## Pyruvate carboxylase (pcxa) in Danio rerio

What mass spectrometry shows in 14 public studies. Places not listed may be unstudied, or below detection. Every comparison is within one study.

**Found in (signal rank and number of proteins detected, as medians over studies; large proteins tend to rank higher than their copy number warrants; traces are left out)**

* liver; #46 of 3000 (2 studies, 12 to 80)
* sperm; #100 of 4700 (1 study)
* testis; #70 of 1100 (1 study)
* gut; #72 of 480 (1 study)
* gastrointestinal tract; #270 of 1700 (1 study)
* eye; #340 of 2700 (1 study)
* PAC2 cells; #520 of 6400 (1 study)
* embryo; #260 of 1500 (3 studies, 63 to 470)
* larval trunk; #600 of 5700 (1 study)
* tectum and habenula; #300 of 720 (1 study)
* endothelial cells; #1000 of 2000 (1 study)

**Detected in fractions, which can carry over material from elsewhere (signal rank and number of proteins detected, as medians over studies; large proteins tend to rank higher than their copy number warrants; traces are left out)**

* retina photoreceptors, outer segments; #31 of 1000 (1 study)
* skeletal muscle, mitochondria; #250 of 1100 (1 study)

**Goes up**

* bbs1 knockout vs wild type [whole eyes of adult zebrafish]: 1.8-fold (n=4)
* day 14 (stationary phase) vs day 8 (exponential phase) [zebrafish PAC2 embryonic cell line cultured cells]: 1.7-fold (n=4)
* day 28 (late stationary phase) vs day 4 (early exponential phase) [zebrafish PAC2 embryonic cell line cultured cells]: 1.6-fold (n=3)
* day 18 (early stationary phase) vs day 7 (mid-exponential phase) [zebrafish PAC2 embryonic cell line cultured cells]: 1.7-fold (n=3)